RPS13, Small ribosomal subunit protein uS15 in Glycine max [P62302]

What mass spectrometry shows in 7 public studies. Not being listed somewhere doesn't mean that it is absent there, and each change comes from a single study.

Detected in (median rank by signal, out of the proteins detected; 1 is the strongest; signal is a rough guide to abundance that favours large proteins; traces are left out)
* seed  #190 of 3500 (1 study)
* miso (microbial community with Glycine max)  #120 of 1200 (1 study)
* tofu  #160 of 1300 (1 study)
* alternative protein food  #330 of 4300 (1 study)
* tempeh (microbial community with Glycine max)  #250 of 1100 (1 study)
* leaf  #420 of 1900 (3 studies, 370 to 650)

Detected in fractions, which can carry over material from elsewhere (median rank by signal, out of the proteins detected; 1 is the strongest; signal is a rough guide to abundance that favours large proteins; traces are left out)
* root nodule, mitochondria  #240 of 2600 (1 study)

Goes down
* low phosphate vs high phosphate, in first trifoliate leaves of soybean (Williams 82) seedlings grown hydroponically: 2.1x (n=3)